Title: Flavobacterium johnsoniae Fjoh_1635 – 4Fe-4S ferredoxin, iron-sulfur binding domain protein

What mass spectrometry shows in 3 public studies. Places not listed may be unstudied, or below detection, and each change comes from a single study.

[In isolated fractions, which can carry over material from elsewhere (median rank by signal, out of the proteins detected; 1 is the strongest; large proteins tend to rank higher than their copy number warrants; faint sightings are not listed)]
* cultured cells, soluble fraction	#8 of 2400 (1 study)
* cultured cells, membranes	#24 of 1700 (2 studies, 4 to 45)
* cultured cells, outer membrane	#45 of 1800 (1 study)
* cultured cells, culture medium	#100 of 1200 (1 study)